HVA22-like protein (CHLRE_17g696850v5), Chlamydomonas reinhardtii

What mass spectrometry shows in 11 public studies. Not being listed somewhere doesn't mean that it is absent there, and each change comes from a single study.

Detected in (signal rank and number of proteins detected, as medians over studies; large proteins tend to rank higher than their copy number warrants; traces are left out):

- cultured cells: #1100 of 2900 (10 studies, middle half 720 to 1200)

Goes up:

- very low CO2 (24 h) vs high CO2, in wild type [Chlamydomonas reinhardtii CC-4349 cells grown photoautotrophically]: 5.9× (n=6)
- very low CO2 (24 h) vs high CO2, in CP12 deletion mutant [Chlamydomonas reinhardtii CC-4349 cells grown photoautotrophically]: 5.7× (n=6)